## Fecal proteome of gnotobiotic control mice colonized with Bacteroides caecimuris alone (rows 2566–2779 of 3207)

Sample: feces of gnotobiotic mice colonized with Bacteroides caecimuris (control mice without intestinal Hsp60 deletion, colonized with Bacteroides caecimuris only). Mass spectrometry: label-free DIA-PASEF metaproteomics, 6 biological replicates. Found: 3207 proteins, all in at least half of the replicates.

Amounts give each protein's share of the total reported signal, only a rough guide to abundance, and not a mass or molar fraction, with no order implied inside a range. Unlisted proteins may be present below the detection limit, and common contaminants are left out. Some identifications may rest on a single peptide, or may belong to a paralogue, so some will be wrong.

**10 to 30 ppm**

| Gene name | Description | Organism |
| --- | --- | --- |
| A4V03_00050 | Alpha-N-acetylglucosaminidase | Bacteroides caecimuris |
| A4V03_00070 | Uncharacterized protein | Bacteroides caecimuris |
| A4V03_00505 | GNAT family N-acetyltransferase | Bacteroides caecimuris |
| A4V03_00770 | Polyketide cyclase | Bacteroides caecimuris |
| A4V03_01810 | Cardiolipin synthase | Bacteroides caecimuris |
| A4V03_01900 | Lytic transglycosylase | Bacteroides caecimuris |
| A4V03_02220 | Helicase | Bacteroides caecimuris |
| A4V03_02340 | DUF5703 domain-containing protein | Bacteroides caecimuris |
| A4V03_02360 | Family 88 glycosyl hydrolase | Bacteroides caecimuris |
| A4V03_02585 | Alpha/beta hydrolase | Bacteroides caecimuris |
| A4V03_02620 | Uncharacterized protein | Bacteroides caecimuris |
| A4V03_03490 | Lytic transglycosylase | Bacteroides caecimuris |
| A4V03_04035 | Restriction endonuclease | Bacteroides caecimuris |
| A4V03_04105 | Uncharacterized protein | Bacteroides caecimuris |
| A4V03_05235 | HEAT repeat domain-containing protein | Bacteroides caecimuris |
| A4V03_05320 | Type II toxin-antitoxin system RnlB family antitoxin | Bacteroides caecimuris |
| A4V03_05340 | site-specific DNA-methyltransferase (adenine-specific) | Bacteroides caecimuris |
| A4V03_05605 | O-succinylbenzoate synthase | Bacteroides caecimuris |
| A4V03_05620 | D-mannonate oxidoreductase | Bacteroides caecimuris |
| A4V03_05790 | YIP1 family protein | Bacteroides caecimuris |
| A4V03_05895 | Fibrobacter succinogenes major paralogous domain-containing protein | Bacteroides caecimuris |
| A4V03_05920 | Protein tyrosine phosphatase | Bacteroides caecimuris |
| A4V03_06445 | Oxidoreductase | Bacteroides caecimuris |
| A4V03_06455 | Glutamine ABC transporter substrate-binding protein | Bacteroides caecimuris |
| A4V03_06680 | Tetratricopeptide repeat protein | Bacteroides caecimuris |
| A4V03_06980 | ATPase | Bacteroides caecimuris |
| A4V03_06990 | Transporter | Bacteroides caecimuris |
| A4V03_07325 | Copper-translocating P-type ATPase | Bacteroides caecimuris |
| A4V03_07345 | Xylanase | Bacteroides caecimuris |
| A4V03_07880 | AAA family ATPase | Bacteroides caecimuris |
| A4V03_07970 | Uncharacterized protein | Bacteroides caecimuris |
| A4V03_08220 | Ferredoxin | Bacteroides caecimuris |
| A4V03_08260 | DNA-binding response regulator | Bacteroides caecimuris |
| A4V03_08635 | Transposase | Bacteroides caecimuris |
| A4V03_09415 | DUF1573 domain-containing protein | Bacteroides caecimuris |
| A4V03_10040 | PadR family transcriptional regulator | Bacteroides caecimuris |
| A4V03_10125 | Transcriptional regulator | Bacteroides caecimuris |
| A4V03_10340 | DUF4221 domain-containing protein | Bacteroides caecimuris |
| A4V03_10390 | Redoxin domain-containing protein | Bacteroides caecimuris |
| A4V03_10705 | Uncharacterized protein | Bacteroides caecimuris |
| A4V03_10760 | Uncharacterized protein | Bacteroides caecimuris |
| A4V03_10865 | Tetratricopeptide repeat protein | Bacteroides caecimuris |
| A4V03_11050 | DUF4348 domain-containing protein | Bacteroides caecimuris |
| A4V03_11085 | ATP-binding cassette domain-containing protein | Bacteroides caecimuris |
| A4V03_11370 | exo-alpha-sialidase | Bacteroides caecimuris |
| A4V03_11380 | Galactose oxidase | Bacteroides caecimuris |
| A4V03_11565 | Pyridine nucleotide-disulfide oxidoreductase | Bacteroides caecimuris |
| A4V03_11855 | HTH cro/C1-type domain-containing protein | Bacteroides caecimuris |
| A4V03_11875 | protein adenylyltransferase | Bacteroides caecimuris |
| A4V03_12525 | DUF4924 domain-containing protein | Bacteroides caecimuris |
| A4V03_12565 | Uncharacterized protein | Bacteroides caecimuris |
| A4V03_12665 | Uncharacterized protein | Bacteroides caecimuris |
| A4V03_12815 | Zinc metallopeptidase | Bacteroides caecimuris |
| A4V03_12830 | Ferric uptake regulation protein | Bacteroides caecimuris |
| A4V03_13195 | Putative carbohydrate metabolism domain-containing protein | Bacteroides caecimuris |
| A4V03_13305 | Probable ATP-binding protein YbiT | Bacteroides caecimuris |
| A4V03_13345 | DUF6249 domain-containing protein | Bacteroides caecimuris |
| A4V03_13360 | Cardiolipin synthase | Bacteroides caecimuris |
| A4V03_13490 | Aconitate hydratase A | Bacteroides caecimuris |
| A4V03_13805 | Transporter | Bacteroides caecimuris |
| A4V03_14145 | Zinc-dependent metalloproteinase lipoprotein | Bacteroides caecimuris |
| A4V03_14335 | UPF0056 membrane protein | Bacteroides caecimuris |
| A4V03_14365 | AI-2E family transporter | Bacteroides caecimuris |
| A4V03_14530 | Lipoprotein | Bacteroides caecimuris |
| A4V03_14575 | Glutamine amidotransferase | Bacteroides caecimuris |
| A4V03_14640 | TonB-dependent receptor | Bacteroides caecimuris |
| A4V03_14725 | PKD-like family protein | Bacteroides caecimuris |
| A4V03_14730 | DUF5117 domain-containing protein | Bacteroides caecimuris |
| A4V03_14895 | F5/8 type C domain-containing protein | Bacteroides caecimuris |
| A4V03_14915 | SusC/RagA family protein | Bacteroides caecimuris |
| A4V03_14980 | PKD domain-containing protein | Bacteroides caecimuris |
| A4V03_15660 | PAP2 family protein | Bacteroides caecimuris |
| A4V03_16565 | ADP-ribose pyrophosphatase | Bacteroides caecimuris |
| A4V03_17175 | ADP-ribosylglycohydrolase | Bacteroides caecimuris |
| A4V03_17210 | Uncharacterized protein | Bacteroides caecimuris |
| A4V03_17450 | RagB/SusD family nutrient uptake outer membrane protein | Bacteroides caecimuris |
| A4V03_17650 | Uncharacterized protein | Bacteroides caecimuris |
| A4V03_17750 | Sodium:proton exchanger | Bacteroides caecimuris |
| A4V03_18240 | Radical SAM protein | Bacteroides caecimuris |
| A4V03_18410 | Methyltransferase | Bacteroides caecimuris |
| A4V03_18610 | Serine acetyltransferase | Bacteroides caecimuris |
| A4V03_18805 | Insulinase family protein | Bacteroides caecimuris |
| A4V03_18855 | Signal peptidase I | Bacteroides caecimuris |
| A4V03_18920 | tRNA-dihydrouridine synthase | Bacteroides caecimuris |
| A4V03_19230 | Mannosyltransferase | Bacteroides caecimuris |
| A4V03_19235 | Lipopolysaccharide cholinephosphotransferase LicD | Bacteroides caecimuris |
| A4V03_19620 | PASTA domain-containing protein | Bacteroides caecimuris |
| A4V03_19785 | RagB/SusD family nutrient uptake outer membrane protein | Bacteroides caecimuris |
| A4V03_19790 | DUF4973 domain-containing protein | Bacteroides caecimuris |
| A4V03_19885 | Peptide-N(4)-(N-acetyl-beta-glucosaminyl)asparagine amidase | Bacteroides caecimuris |
| A4V03_19895 | Uncharacterized protein | Bacteroides caecimuris |
| A4V03_19920 | Uncharacterized protein | Bacteroides caecimuris |
| A4V03_19955 | Uncharacterized protein | Bacteroides caecimuris |
| A4V03_20090 | SusC/RagA family protein | Bacteroides caecimuris |
| Aadac | Arylacetamide deacetylase | Mus musculus |
| Aco1 | Cytoplasmic aconitate hydratase | Mus musculus |
| Adam10 | Disintegrin and metalloproteinase domain-containing protein 10 | Mus musculus |
| Alad | Delta-aminolevulinic acid dehydratase | Mus musculus |
| Ap1b1/Ap2b1 | AP-1 complex subunit beta-1 | Mus musculus |
| Aph1a | Gamma-secretase subunit APH-1A | Mus musculus |
| Apmap | Adipocyte plasma membrane-associated protein | Mus musculus |
| Apob | Apolipoprotein B-100 | Mus musculus |
| Arf5 | ADP-ribosylation factor 5 | Mus musculus |
| Arg1 | Arginase-1 | Mus musculus |
| Arhgap15 | Rho GTPase-activating protein 15 | Mus musculus |
| Arrdc1 | Arrestin domain-containing protein 1 | Mus musculus |
| Atad1 | Outer mitochondrial transmembrane helix translocase | Mus musculus |
| Atic | Bifunctional purine biosynthesis protein ATIC | Mus musculus |
| Atp6v0c | V-type proton ATPase 16 kDa proteolipid subunit c | Mus musculus |
| Baiap2l1 | BAR/IMD domain-containing adapter protein 2-like 1 | Mus musculus |
| Bax | Apoptosis regulator BAX | Mus musculus |
| Capzb | F-actin-capping protein subunit beta | Mus musculus |
| Cd38 | ADP-ribosyl cyclase/cyclic ADP-ribose hydrolase 1 | Mus musculus |
| Ces1d | Carboxylesterase 1D | Mus musculus |
| Chdh | Choline dehydrogenase, mitochondrial | Mus musculus |
| Chp1 | Calcineurin B homologous protein 1 | Mus musculus |
| Cib1 | Calcium and integrin-binding protein 1 | Mus musculus |
| Cox5b | Cytochrome c oxidase subunit 5B, mitochondrial | Mus musculus |
| Cyb5b | Cytochrome b5 type B | Mus musculus |
| Cyp2c55 | Cytochrome P450 2C55 | Mus musculus |
| Ddx25 | ATP-dependent RNA helicase DDX25 | Mus musculus |
| dnaB | Replicative DNA helicase | Bacteroides caecimuris |
| Dpp3 | Dipeptidyl peptidase 3 | Mus musculus |
| Fgg | Fibrinogen gamma chain | Mus musculus |
| Fn1 | Fibronectin | Mus musculus |
| Frk | Tyrosine-protein kinase FRK | Mus musculus |
| Galc | Galactocerebrosidase | Mus musculus |
| Gbp5 | Guanylate-binding protein 5 | Mus musculus |
| Gk | Glycerol kinase | Mus musculus |
| Glrx | Glutaredoxin-1 | Mus musculus |
| Grn | Progranulin | Mus musculus |
| Gss | Glutathione synthetase | Mus musculus |
| Gsto1 | Glutathione S-transferase omega-1 | Mus musculus |
| H2-D1/H2-K1 | H-2 class I histocompatibility antigen, D-B alpha chain | Mus musculus |
| Heph | Hephaestin | Mus musculus |
| Hivep2 | Transcription factor HIVEP2 | Mus musculus |
| Hspd1 | 60 kDa heat shock protein, mitochondrial | Mus musculus |
| Idh1 | Isocitrate dehydrogenase [NADP] cytoplasmic | Mus musculus |
| Idh2 | Isocitrate dehydrogenase [NADP], mitochondrial | Mus musculus |
| Idi1 | Isopentenyl-diphosphate Delta-isomerase 1 | Mus musculus |
| Ighg2b | Immunoglobulin heavy constant gamma 2B | Mus musculus |
| Irf2bpl | Probable E3 ubiquitin-protein ligase IRF2BPL | Mus musculus |
| Itga6 | Integrin alpha-6 | Mus musculus |
| Itgb6 | Integrin beta-6 | Mus musculus |
| Ivd | Isovaleryl-CoA dehydrogenase, mitochondrial | Mus musculus |
| Lgals7 | Galectin-7 | Mus musculus |
| Lgals9 | Galectin-9 | Mus musculus |
| Lonp1 | Lon protease homolog, mitochondrial | Mus musculus |
| Magi3 | Membrane-associated guanylate kinase, WW and PDZ domain-containing protein 3 | Mus musculus |
| mnmA | tRNA-specific 2-thiouridylase MnmA | Bacteroides caecimuris |
| Mtch2 | Mitochondrial carrier homolog 2 | Mus musculus |
| Mtnd4 | NADH-ubiquinone oxidoreductase chain 4 | Mus musculus |
| Muc4 | Mucin-4 | Mus musculus |
| Myh9 | Myosin-9 | Mus musculus |
| Ndufs1 | NADH-ubiquinone oxidoreductase 75 kDa subunit, mitochondrial | Mus musculus |
| Ndufs2 | NADH dehydrogenase [ubiquinone] iron-sulfur protein 2, mitochondrial | Mus musculus |
| Ndufs3 | NADH dehydrogenase [ubiquinone] iron-sulfur protein 3, mitochondrial | Mus musculus |
| Ndufv1 | NADH dehydrogenase [ubiquinone] flavoprotein 1, mitochondrial | Mus musculus |
| Ndufv2 | NADH dehydrogenase [ubiquinone] flavoprotein 2, mitochondrial | Mus musculus |
| Nit2 | Omega-amidase NIT2 | Mus musculus |
| Nlrp6 | NACHT, LRR and PYD domains-containing protein 6 | Mus musculus |
| P01804 | Ig heavy chain V-III region HPC76 | Mus musculus |
| Parp12 | Protein mono-ADP-ribosyltransferase PARP12 | Mus musculus |
| Pcyox1 | Prenylcysteine oxidase 1 | Mus musculus |
| Pdxk | Pyridoxal kinase | Mus musculus |
| Pgp | Glycerol-3-phosphate phosphatase | Mus musculus |
| Pitpna | Phosphatidylinositol transfer protein alpha isoform | Mus musculus |
| Pkp1 | Plakophilin-1 | Mus musculus |
| Pnp | Purine nucleoside phosphorylase | Mus musculus |
| Ppa1 | Inorganic pyrophosphatase | Mus musculus |
| Ppp2ca | Serine/threonine-protein phosphatase 2A catalytic subunit alpha isoform | Mus musculus |
| priA | Replication restart protein PriA | Bacteroides caecimuris |
| Prkcsh | Glucosidase 2 subunit beta | Mus musculus |
| Psap | Prosaposin | Mus musculus |
| Psma2 | Proteasome subunit alpha type-2 | Mus musculus |
| pstC | Phosphate transport system permease protein | Bacteroides caecimuris |
| Pycr3 | Pyrroline-5-carboxylate reductase 3 | Mus musculus |
| Rab25 | Ras-related protein Rab-25 | Mus musculus |
| radA | DNA repair protein RadA | Bacteroides caecimuris |
| Reg3g | Regenerating islet-derived protein 3-gamma | Mus musculus |
| Rep15 | Rab15 effector protein | Mus musculus |
| Rnase1 | Ribonuclease pancreatic | Mus musculus |
| rpiB | Ribose 5-phosphate isomerase B | Bacteroides caecimuris |
| Rpl12 | Large ribosomal subunit protein uL11 | Mus musculus |
| Rpl14 | Large ribosomal subunit protein eL14 | Mus musculus |
| Rpl22 | Large ribosomal subunit protein eL22 | Mus musculus |
| Rpl31 | Large ribosomal subunit protein eL31 | Mus musculus |
| Rpl35 | Large ribosomal subunit protein uL29 | Mus musculus |
| Rpl35a | Large ribosomal subunit protein eL33 | Mus musculus |
| Rpl4 | Large ribosomal subunit protein uL4 | Mus musculus |
| Rpl5 | Large ribosomal subunit protein uL18 | Mus musculus |
| Rpl7a | Large ribosomal subunit protein eL8 | Mus musculus |
| Rpn2 | Dolichyl-diphosphooligosaccharide--protein glycosyltransferase subunit 2 | Mus musculus |
| Rps5 | Small ribosomal subunit protein uS7 | Mus musculus |
| Rtn3 | Reticulon-3 | Mus musculus |
| Sec11a | Signal peptidase complex catalytic subunit SEC11A | Mus musculus |
| Slc16a10 | Monocarboxylate transporter 10 | Mus musculus |
| Slc30a5 | Proton-coupled zinc antiporter SLC30A5 | Mus musculus |
| Snap23 | Synaptosomal-associated protein 23 | Mus musculus |
| Snta1 | Alpha-1-syntrophin | Mus musculus |
| Snx6 | Sorting nexin-6 | Mus musculus |
| Suclg1 | Succinate--CoA ligase [ADP/GDP-forming] subunit alpha, mitochondrial | Mus musculus |
| Synj2 | Synaptojanin-2 | Mus musculus |
| thiG | Thiazole synthase | Bacteroides caecimuris |
| Tm9sf4 | Transmembrane 9 superfamily member 4 | Mus musculus |
| Tmprss2 | Transmembrane protease serine 2 | Mus musculus |
| Tprg1 | Tumor protein p63-regulated gene 1 protein | Mus musculus |
| truB | tRNA pseudouridine synthase B | Bacteroides caecimuris |
| Ttc38 | Tetratricopeptide repeat protein 38 | Mus musculus |
| Uba1 | Ubiquitin-like modifier-activating enzyme 1 | Mus musculus |
| Ugdh | UDP-glucose 6-dehydrogenase | Mus musculus |
| Ugt1a6 | UDP-glucuronosyltransferase 1A6 | Mus musculus |
| xseA | Exodeoxyribonuclease 7 large subunit | Bacteroides caecimuris |
| Ywhag/Ywhaq/Ywhah/… | 14-3-3 protein gamma | Mus musculus |